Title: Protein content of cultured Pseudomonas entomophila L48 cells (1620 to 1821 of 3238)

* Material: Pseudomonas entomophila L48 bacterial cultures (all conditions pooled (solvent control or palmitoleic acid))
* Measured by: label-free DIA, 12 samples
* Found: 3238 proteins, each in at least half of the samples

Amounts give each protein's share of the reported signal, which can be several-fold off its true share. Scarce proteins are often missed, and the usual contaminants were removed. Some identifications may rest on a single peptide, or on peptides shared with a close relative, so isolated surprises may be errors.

1620. lip Triacylglycerol lipase [Q1I484] [35 ppm]
1621. PSEEN0963 Putative hydrolase predicted phosphatase [Q1IEN7] [35 ppm]
1622. PSEEN2982 Putative transcriptional regulator, MerR family [Q1I9C2] [35 ppm]
1623. PSEEN4213 Zinc metalloprotease [Q1I633] [35 ppm]
1624. glxR Tartronic semialdehyde reductase [Q1ICU2] [35 ppm]
1625. PSEEN0880 Oxidoreductase, short-chain dehydrogenase/reductase family [Q1IEW7] [35 ppm]
1626. lolD Lipoprotein-releasing system ATP-binding protein LolD [Q1I7F4] [35 ppm]
1627. PSEEN2171 Putative isoquinoline 1-oxidoreductase, beta subunit [Q1IBG9] [35 ppm]
1628. PSEEN2997 Putative methyl-accepting chemotaxis transducer [Q1I9B0] [35 ppm]
1629. PSEEN0143 Putative type I toxin efflux outer membrane protein TolC [Q1IGT4] [35 ppm]
1630. dsbE Thiol:disulfide interchange protein DsbE [Q1I790] [34 ppm]
1631. PSEEN5209 Putative amino acid ABC transporter, permease protein [Q1I3F1] [34 ppm]
1632. PSEEN0540 Type VI secretion system tip protein VgrG [Q1IFR7] [34 ppm]
1633. rbbA Ribosome-associated ATPase, ATP-binding domain (N-terminal) [Q1I343] [34 ppm]
1634. PSEEN2270 Putative phosphoglycerate mutase family protein [Q1IB81] [34 ppm]
1635. prmA Ribosomal protein L11 methyltransferase [Q1I4C5] [34 ppm]
1636. ruvC Crossover junction endodeoxyribonuclease RuvC [Q1I6E7] [34 ppm]
1637. PSEEN0293 Aldehyde dehydrogenase [Q1IGE7] [34 ppm]
1638. PSEEN2396 Putative trans-aconitate methyltransferase [Q1IAW2] [34 ppm]
1639. folB 7,8-dihydroneopterin aldolase [Q1IG29] [34 ppm]
1640. gph Phosphoglycolate phosphatase [Q1IG05] [34 ppm]
1641. PSEEN5082 Putative methyl-accepting chemotaxis transducer [Q1I3S1] [34 ppm]
1642. PSEEN3828 Putative glycosyltransferase [Q1I739] [34 ppm]
1643. PSEEN4023 Putative glutamine amidotransferase, class II [Q1I6L4] [34 ppm]
1644. PSEEN5271 Uncharacterized protein [Q1I391] [34 ppm]
1645. PSEEN1588 GAF domain-containing protein [Q1ID12] [34 ppm]
1646. PSEEN2016 Iron-containing redox enzyme family protein [Q1IBW6] [34 ppm]
1647. PSEEN3357 DUF4174 domain-containing protein [Q1I8C0] [34 ppm]
1648. PSEEN1405 histidine kinase [Q1IDI2] [34 ppm]
1649. PSEEN2765 Putative acyl-CoA dehydrogenase [Q1I9X4] [34 ppm]
1650. holA DNA polymerase III subunit delta [Q1I4G5] [34 ppm]
1651. PSEEN4833 Putative phosphatase, PAP2 family [Q1I4E8] [34 ppm]
1652. PSEEN4025 Putative peptidase, S9 family [Q1I6L2] [34 ppm]
1653. purN Phosphoribosylglycinamide formyltransferase [Q1IDL3] [34 ppm]
1654. fleR Response regulator FleR [Q1I748] [34 ppm]
1655. birA Bifunctional ligase/repressor BirA [Q1IFY3] [33 ppm]
1656. PSEEN3408 DUF934 domain-containing protein [Q1I871] [33 ppm]
1657. PSEEN1842 Putative transcriptional regulator, LysR family [Q1ICD2] [33 ppm]
1658. PSEEN3202 histidine kinase [Q1I8R5] [33 ppm]
1659. PSEEN2475 Putative UDP-N-acetylglucosamine 2-epimerase [Q1IAN6] [33 ppm]
1660. rhdA Sulfurtransferase [Q1I434] [33 ppm]
1661. PSEEN3976 Putative hydrolase, alpha/beta fold family [Q1I6Q4] [33 ppm]
1662. PSEEN4110 Phosphatidylglycerol lysyltransferase [Q1I6D4] [33 ppm]
1663. PSEEN4117 DUF1456 family protein [Q1I6C8] [33 ppm]
1664. soxR Redox-sensitive transcriptional activator SoxR [Q1I7W3] [33 ppm]
1665. aroP Aromatic amino acid transporter, APC family [Q1IED8] [33 ppm]
1666. PSEEN1730 Putative ATPase, MoxR-like protein [Q1ICN6] [33 ppm]
1667. dppD ABC-type dipeptide transporter [Q1IEF1] [33 ppm]
1668. PSEEN3167 DUF2867 domain-containing protein [Q1I8U7] [33 ppm]
1669. hyi Hydroxypyruvate isomerase [Q1ICU1] [33 ppm]
1670. ldhA D-lactate dehydrogenase, NAD-dependent [Q1IDM4] [33 ppm]
1671. PSEEN4623 Dihydromonapterin reductase [Q1I4Y9] [33 ppm]
1672. PSEEN4991 Glycosyltransferase family 2 protein [Q1I406] [33 ppm]
1673. PSEEN1269 Putative carboxyvinyl-carboxyphosphonate phosphorylmutase [Q1IDU7] [33 ppm]
1674. PSEEN4241 Putative multidrug RND transporter, membrane fusion protein [Q1I605] [33 ppm]
1675. queE 7-carboxy-7-deazaguanine synthase [Q1IAJ7] [33 ppm]
1676. sbp Periplasmic thiosulfate-binding protein [Q1ICU7] [33 ppm]
1677. PSEEN3325 Putative hydrolase, isochorismatase family [Q1I8E9] [33 ppm]
1678. rnpA Ribonuclease P protein component [Q1I2H2] [33 ppm]
1679. PSEEN1924 Putative ABC transporter, ATP-binding protein [Q1IC53] [33 ppm]
1680. PSEEN1709 Putative serine/threonine protein phosphatase [Q1ICQ5] [33 ppm]
1681. PSEEN2003 Putative hydrolase, alpha/beta fold family [Q1IBX9] [32 ppm]
1682. fliC Flagellin [Q1I741] [32 ppm]
1683. PSEEN3472 Acyl-coenzyme A thioesterase THEM4 [Q1I811] [32 ppm]
1684. PSEEN3742 Alginate biosynthesis protein AlgA [Q1I7C2] [32 ppm]
1685. vfr Cyclic nucleotide-binding transcriptional regulator Vfr [Q1IFZ7] [32 ppm]
1686. cobI Precorrin-2 C(20)-methyltransferase [Q1I4B5] [32 ppm]
1687. kinB histidine kinase [Q1IGX3] [32 ppm]
1688. nudJ Phosphatase NudJ [Q1IBE3] [32 ppm]
1689. livG Branched-chain amino acid ABC transporter, ATP-binding protein [Q1IDT3] [32 ppm]
1690. PSEEN0294 Putative transcriptional regulator, TetR family [Q1IGE6] [32 ppm]
1691. ubiA 4-hydroxybenzoate octaprenyltransferase [Q1I2R3] [32 ppm]
1692. PSEEN0750 Putative transcriptional regulator, LysR family [Q1IF81] [32 ppm]
1693. PSEEN1921 Putative transcriptional regulator, AraC family [Q1IC56] [32 ppm]
1694. PSEEN3752 Multifunctional fatty acid oxidation complex subunit alpha [Q1I7B4] [32 ppm]
1695. gcvP-2 Glycine dehydrogenase (decarboxylating) [Q1I5G6] [32 ppm]
1696. PSEEN2166 SPOR domain-containing protein [Q1IBH4] [32 ppm]
1697. PSEEN5399 Uncharacterized protein [Q1I2X2] [32 ppm]
1698. rnt Ribonuclease T [Q1IE06] [32 ppm]
1699. PSEEN4235 Putative cold shock protein CspE-like [Q1I611] [32 ppm]
1700. PSEEN5207 Putative amino acid ABC transporter, ATP-binding protein [Q1I3F3] [32 ppm]
1701. PSEEN3893 Putative pterin-4-alpha-carbinolamine dehydratase [Q1I6Y2] [32 ppm]
1702. nhaP2 K(+)/H(+) antiporter NhaP2 [Q1IG71] [32 ppm]
1703. cysC Adenylyl-sulfate kinase [Q1I2K4] [32 ppm]
1704. PSEEN1909 DUF1289 domain-containing protein [Q1IC68] [32 ppm]
1705. PSEEN0887 Putative uracil permease [Q1IEW0] [32 ppm]
1706. PSEEN3077 Putative clp protease (Protease subunit) [Q1I932] [32 ppm]
1707. PSEEN4985 Metal ABC transporter ATPase [Q1I412] [32 ppm]
1708. PSEEN5468 Putative response regulator [Q1I2Q7] [32 ppm]
1709. PSEEN4909 Putative mannose-6-phosphate isomerase [Q1I478] [32 ppm]
1710. rsmJ Ribosomal RNA small subunit methyltransferase J [Q1IDU5] [32 ppm]
1711. PSEEN0662 MaoC-like domain-containing protein [Q1IFF5] [31 ppm]
1712. PSEEN0377 Divergent polysaccharide deacetylase family protein [Q1IG65] [31 ppm]
1713. ftsW Probable peptidoglycan glycosyltransferase FtsW [Q1I5B7] [31 ppm]
1714. PSEEN2019 SGNH/GDSL hydrolase family protein [Q1IBW3] [31 ppm]
1715. PSEEN3954 Aminotransferase [Q1I6S4] [31 ppm]
1716. PSEEN1595 Putative glutathione S-transferase [Q1ID07] [31 ppm]
1717. cti Esterified fatty acid cis/trans isomerase [Q1I896] [31 ppm]
1718. PSEEN2774 Putative hydrolase, alpha/beta fold family [Q1I9W6] [31 ppm]
1719. clpS ATP-dependent Clp protease adapter protein ClpS [Q1IBD9] [31 ppm]
1720. PSEEN0316 YggT family protein [Q1IGC5] [31 ppm]
1721. PSEEN3621 Sensory/regulatory protein RpfC [Q1I7M7] [31 ppm]
1722. rsmC Ribosomal RNA small subunit methyltransferase C [Q1IEU2] [31 ppm]
1723. PSEEN4226 ArsC family reductase [Q1I620] [31 ppm]
1724. ivd Isovaleryl-CoA dehydrogenase, mitochondrial [Q1I892] [31 ppm]
1725. PSEEN2590 Putative glutathione-regulated potassium-proton antiporter [Q1IAD1] [31 ppm]
1726. nadA Quinolinate synthase [Q1I6G9] [31 ppm]
1727. pcaT Alpha-ketoglutarate permease [Q1IE46] [31 ppm]
1728. ybeY Endoribonuclease YbeY [Q1I4H2] [31 ppm]
1729. PSEEN3400 Putative type 1 pili protein CsuB [Q1I878] [31 ppm]
1730. PSEEN1697 Putative oxidoreductase, short chain dehydrogenase/reductase family [Q1ICR6] [31 ppm]
1731. flhF Flagellar biosynthesis protein FlhF [Q1I768] [31 ppm]
1732. PSEEN3032 Putative DNA-binding response regulator, OmpR family [Q1I976] [31 ppm]
1733. moaE Molybdopterin synthase catalytic subunit [Q1I576] [31 ppm]
1734. PSEEN0526 Type VI secretion system baseplate subunit TssF [Q1IFT0] [31 ppm]
1735. PSEEN2017 Putative transporter, LysE family [Q1IBW5] [31 ppm]
1736. PSEEN2183 Putative enoyl-CoA hydratase/isomerase [Q1IBF9] [31 ppm]
1737. pcaF Beta-ketoadipyl-CoA thiolase [Q1IE47] [31 ppm]
1738. tolA Biopolymer transport protein TolA [Q1I6F3] [30 ppm]
1739. PSEEN1320 YecA family protein [Q1IDQ6] [30 ppm]
1740. selB Selenocysteinyl-tRNA-specific translation factor [Q1IFP2] [30 ppm]
1741. algW HtrA-like serine protease AlgW [Q1I583] [30 ppm]
1742. PSEEN5048 Ribosomal RNA small subunit methyltransferase E [Q1I3V5] [30 ppm]
1743. trmD tRNA (guanine-N(1)-)-methyltransferase [Q1I5Z0] [30 ppm]
1744. PSEEN0907 Putative glycerate dehydrogenase HprA [Q1IEU1] [30 ppm]
1745. pgpA Phosphatidylglycerophosphatase A [Q1IFL7] [30 ppm]
1746. glyA-2 Serine hydroxymethyltransferase [Q1I3J6] [30 ppm]
1747. PSEEN0616 Nucleotidyltransferase domain-containing protein [Q1IFJ7] [30 ppm]
1748. PSEEN3577 Apea-like HEPN domain-containing protein [Q1I7R9] [30 ppm]
1749. dppB Dipeptide ABC transporter, permease protein [Q1IEE9] [30 ppm]
1750. PSEEN2342 Putative non-ribosomal peptide synthetase, terminal component [Q1IB14] [30 ppm]
1751. PSEEN5014 Transcriptional regulator DauR [Q1I3Y7] [30 ppm]
1752. PSEEN0705 Putative phosphatidate cytidylyltransferase [Q1IFC3] [30 ppm]
1753. PSEEN1120 cyclic-guanylate-specific phosphodiesterase [Q1IE88] [30 ppm]
1754. argE Acetylornithine deacetylase [Q1I365] [30 ppm]
1755. flhA Flagellar biosynthesis protein FlhA [Q1I767] [30 ppm]
1756. cioB-2 Ubiquinol oxidase subunit II, cyanide insensitive [Q1IAU8] [30 ppm]
1757. hrpA RNA helicase [Q1I6R0] [30 ppm]
1758. purU-1 Formyltetrahydrofolate deformylase [Q1I3K1] [30 ppm]
1759. oprB Porin B (Outer membrane protein D1) (Glucose porin) [Q1IE41] [30 ppm]
1760. PSEEN0458 Putative dioxygenases related to 2-nitropropane dioxygenase [Q1IFZ0] [30 ppm]
1761. rlmH Ribosomal RNA large subunit methyltransferase H [Q1I4F3] [30 ppm]
1762. PSEEN2113 DUF6531 domain-containing protein [Q1IBM3] [30 ppm]
1763. PSEEN1888 L,D-TPase catalytic domain-containing protein [Q1IC88] [30 ppm]
1764. thrB Homoserine kinase [Q1IGY4] [30 ppm]
1765. PSEEN1877 DUF962 domain-containing protein [Q1IC99] [30 ppm]
1766. PSEEN1291 Putative 3-hydroxyisobutyrate dehydrogenase [Q1IDS7] [30 ppm]
1767. PSEEN2124 Plastocyanin-like domain-containing protein [Q1IBL3] [30 ppm]
1768. PSEEN0379 Putative metalloendopeptidase, M23/M37 family [Q1IG63] [30 ppm]
1769. PSEEN2015 Putative transcriptional regulator, TetR family [Q1IBW7] [30 ppm]
1770. guaD Guanine deaminase [Q1ICK7] [29 ppm]
1771. iscU Iron-sulfur cluster assembly scaffold protein IscU [Q1IEJ1] [29 ppm]
1772. lpxB Lipid-A-disaccharide synthase [Q1I639] [29 ppm]
1773. PSEEN2219 Putative phosphoribosyltransferase [Q1IBC7] [29 ppm]
1774. rlmF Ribosomal RNA large subunit methyltransferase F [Q1I5F5] [29 ppm]
1775. PSEEN3593 DUF6531 domain-containing protein [Q1I7Q5] [29 ppm]
1776. PSEEN0914 Putative hydrolase metallo-beta-lactamase family protein [Q1IET4] [29 ppm]
1777. PSEEN2008 L-serine ammonia-lyase [Q1IBX4] [29 ppm]
1778. PSEEN4661 N-acetyltransferase domain-containing protein [Q1I4V5] [29 ppm]
1779. PSEEN2875 Putative oxidase, large subunit [Q1I9M4] [29 ppm]
1780. coaX Type III pantothenate kinase [Q1IFY2] [29 ppm]
1781. PSEEN0802 Cyclic diguanosine monophosphate-binding protein [Q1IF36] [29 ppm]
1782. PSEEN2154 Putative non-ribosomal peptide synthetase [Q1IBI5] [29 ppm]
1783. ihfB Integration host factor subunit beta [Q1ID97] [29 ppm]
1784. gacS histidine kinase [Q1IDM3] [29 ppm]
1785. PSEEN4020 Putative transcriptional regulator, LysR family [Q1I6L6] [29 ppm]
1786. PSEEN4993 Uncharacterized protein [Q1I404] [29 ppm]
1787. glnD Bifunctional uridylyltransferase/uridylyl-removing enzyme [Q1I624] [29 ppm]
1788. PSEEN1356 DUF306 domain-containing protein [Q1IDM6] [29 ppm]
1789. PSEEN5393 Putative transcriptional regulator, LysR family [Q1I2X8] [29 ppm]
1790. PSEEN2467 Putative kinase Galactokinase/homoserine kinase family [Q1IAP4] [29 ppm]
1791. PSEEN3830 Putative glycosyltransferase [Q1I737] [29 ppm]
1792. ubiD 3-octaprenyl-4-hydroxybenzoate carboxy-lyase [Q1I337] [29 ppm]
1793. PSEEN5020 Putative lipoprotein [Q1I3Y2] [29 ppm]
1794. crbA histidine kinase [Q1I4P6] [29 ppm]
1795. PSEEN2115 Putative thiamine pyrophosphate [Q1IBM1] [29 ppm]
1796. pilH Type IV pili response regulator PilH [Q1I3U9] [29 ppm]
1797. PSEEN5139 Putative heptose kinase WapP [Q1I3L9] [28 ppm]
1798. PSEEN3236 Thiamine pyrophosphate-binding protein [Q1I8N4] [28 ppm, seen in 6 of 12]
1799. PSEEN3070 Putative DNA-binding response regulator, LuxR family [Q1I939] [28 ppm]
1800. PSEEN4992 Spore protein YkvP/CgeB glycosyl transferase-like domain-containing protein [Q1I405] [28 ppm]
1801. PSEEN0892 Aminopeptidase [Q1IEV5] [28 ppm]
1802. mutM Formamidopyrimidine-DNA glycosylase [Q1IGF3] [28 ppm]
1803. PSEEN1656 Peptidyl-prolyl cis-trans isomerase [Q1ICV5] [28 ppm]
1804. PSEEN0864 Uncharacterized protein [Q1IEX9] [28 ppm]
1805. PSEEN3046 Putative transcriptional regulator, LysR family [Q1I962] [28 ppm]
1806. PSEEN0045 Putative lipoprotein [Q1IH13] [28 ppm]
1807. PSEEN4958 Putative flagellar motor MotA protein [Q1I436] [28 ppm]
1808. thiE Thiamine-phosphate synthase [Q1I4H6] [28 ppm]
1809. livF High-affinity branched-chain amino acid transport ATP-binding protein [Q1IDT4] [28 ppm]
1810. PSEEN0670 3-phosphoglycerate kinase [Q1IFE8] [28 ppm, seen in 8 of 12]
1811. PSEEN3008 Putative hydrolase, alpha/beta fold family [Q1I9A0] [28 ppm]
1812. hutG N-formylglutamate amidohydrolase [Q1I3R2] [28 ppm]
1813. PSEEN1841 Putative methyl-accepting chemotaxis transducer [Q1ICD3] [28 ppm]
1814. PSEEN4440 RDD domain-containing protein [Q1I5G2] [28 ppm]
1815. mqo-4 Probable malate:quinone oxidoreductase [Q1I7B7] [28 ppm]
1816. PSEEN0830 CreA protein [Q1IF11] [28 ppm]
1817. PSEEN0083 diguanylate cyclase [Q1IGX6] [28 ppm]
1818. hslR Heat shock protein 15 [Q1IGK4] [28 ppm]
1819. PSEEN1687 Putative aspartate semialdehyde deshydrogenase [Q1ICS6] [28 ppm]
1820. PSEEN0412 cyclic-guanylate-specific phosphodiesterase [Q1IG35] [28 ppm]
1821. PSEEN2421 Gluconokinase [Q1IAT8] [28 ppm]